# JAL35, Jacalin-related lectin 35, Arabidopsis thaliana

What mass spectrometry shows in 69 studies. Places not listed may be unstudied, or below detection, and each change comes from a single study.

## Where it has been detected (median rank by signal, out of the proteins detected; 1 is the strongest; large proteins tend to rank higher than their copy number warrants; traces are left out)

leaf epidermis: rank 28 of 3700 (1 study)
leaf epidermis (Arabidopsis thaliana with Fusarium graminearum): rank 35 of 3600 (1 study)
root: rank 220 of 4800 (7 studies, 75 to 970)
leaf trichomes: rank 180 of 940 (1 study)
embryo: rank 270 of 1900 (1 study)
shoot: rank 490 of 4100 (6 studies, 330 to 920)
leaf: rank 480 of 2500 (15 studies, middle half 350 to 780)
seedling: rank 620 of 3800 (20 studies, middle half 350 to 940)
whole plant: rank 810 of 4600 (5 studies, 220 to 3100)
rosette: rank 620 of 2500 (5 studies, 340 to 1300)
seedling (Arabidopsis thaliana with Actinacidiphila cocklensis): rank 620 of 2400 (1 study)
seedling (Arabidopsis thaliana with Actinacidiphila bryophytorum): rank 660 of 2400 (1 study)

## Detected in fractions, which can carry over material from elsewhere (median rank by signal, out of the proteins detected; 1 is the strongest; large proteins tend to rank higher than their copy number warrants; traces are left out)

root, plasma membrane: rank 32 of 4800 (1 study)
leaf, membranes: rank 69 of 2600 (1 study)
inflorescence, nuclei-enriched extract: rank 110 of 3200 (1 study)
leaf, soluble fraction: rank 160 of 790 (1 study)
leaf, ammonium sulfate fraction: rank 210 of 1300 (1 study)
leaf, cell wall: rank 350 of 2300 (1 study)
chloroplasts: rank 580 of 3700 (1 study)
leaf apoplast, apoplastic fluid: rank 460 of 1800 (1 study)
leaf apoplast, apoplastic fluid (Arabidopsis thaliana with Albugo laibachii): rank 510 of 2000 (1 study)
leaf, thylakoid membranes: rank 580 of 2000 (1 study)
leaf apoplast, apoplastic fluid (Arabidopsis thaliana with Albugo candida): rank 580 of 2000 (1 study)
shoot, thylakoids: rank 760 of 2600 (1 study)

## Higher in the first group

dry seeds of Arabidopsis thaliana | YFP-AFP2 overexpression vs dwa1 dwa2 double mutant, both in dwa1 dwa2 background | quantified only in YFP-AFP2 dwa1 dwa2 (n=3)
chromatin-enriched fraction of 5-day-old etiolated Arabidopsis thaliana Col-0 seedling shoots | jasmonic acid vs control medium | 22× (n=2)
chromatin-enriched fraction of 5-day-old etiolated Arabidopsis thaliana Col-0 seedling shoots | low phosphate with jasmonic acid vs control medium | 22× (n=3)
chromatin-enriched fraction of 5-day-old etiolated Arabidopsis thaliana al6 mutant seedling shoots | jasmonic acid vs control medium | 46× (n=3)
rosettes of Arabidopsis thaliana Col-0 plants grown in 12 h light/12 h dark | 90 min twilight vs 0 min twilight in wild type | 1.7× (n=4)
whole seedlings of Arabidopsis thaliana Col-0 grown 3 days in the dark | 24 h white light vs 0 h (etiolated) | 1.6× (n=3)
whole seedlings of Arabidopsis thaliana Col-0 grown 3 days in the dark | 48 h white light vs 0 h (etiolated) | 1.7× (n=3)
whole seedlings of Arabidopsis thaliana Col-0 grown 3 days in the dark | 72 h white light vs 0 h (etiolated) | 1.6× (n=3)
whole seedlings of Arabidopsis thaliana Col-0 grown 3 days in the dark | 96 h white light vs 0 h (etiolated) | 2.1× (n=3)
12-day-old Arabidopsis thaliana seedlings | snap33-1 mutant vs wild type | 4.7× (n=3)
6-day-old Arabidopsis thaliana Col-0 seedlings | lincomycin vs untreated, in Col-0 | 1.7× (n=3)
6-day-old Arabidopsis thaliana gun1-102 mutant seedlings | lincomycin vs untreated, in gun1-102 mutant | 1.5× (n=3)
Arabidopsis thaliana Col-0 plants | nitrogen starvation vs control with nitrogen | 4.9× (n=4)
Arabidopsis thaliana plants | nitrogen starvation vs control with nitrogen, in atg5 knockout | 2.1× (n=4)
Arabidopsis thaliana plants | nitrogen starvation vs control with nitrogen, in atg7 knockout | 2× (n=4)
Arabidopsis thaliana plants | nitrogen starvation vs control with nitrogen, in atg8 nine-gene mutant | 1.9× (n=4)

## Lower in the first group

leaves of Arabidopsis thaliana | amiNAA10 knockdown vs wild type | 3.2× (n=3)
roots of 14-day-old Arabidopsis thaliana seedlings grown on MS Gelzan plates | proUBQ10::sfGFP-MfnG (OMY-producing) vs wild type | 2.4× (n=3)
apoplastic cell wall-associated proteins extracted with CaCl2 from rosettes of Arabidopsis thaliana accession Col-0 | cold acclimation vs non-acclimated | 1.8× (n=4)
whole Arabidopsis thaliana plants | var1-1 mutant vs wild type, under cold stress at 12 °C | 1.8× (n=3)
Arabidopsis thaliana Col-0 plants | carbon starvation vs control with carbon | 8.5× (n=4)

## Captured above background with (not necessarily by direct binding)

anti-GFP pull-downs from nuclear extracts of induced inflorescences of Arabidopsis thaliana pSPL:SPL-GFP pAP1:AP1-GR ap1 cal plants at 9 days after induction vs nuclear extracts of induced inflorescences of Arabidopsis thaliana pSPL:SPL-GFP pAP1:AP1-GR ap1 cal plants at 9 days after induction | SPL-GFP anti-GFP pull-down vs input | 4.2× (n=4)
streptavidin pull-downs from one-week-old Arabidopsis thaliana seedlings | CRWN2-TurboID pull-down vs wild-type control | 2.3× (n=3)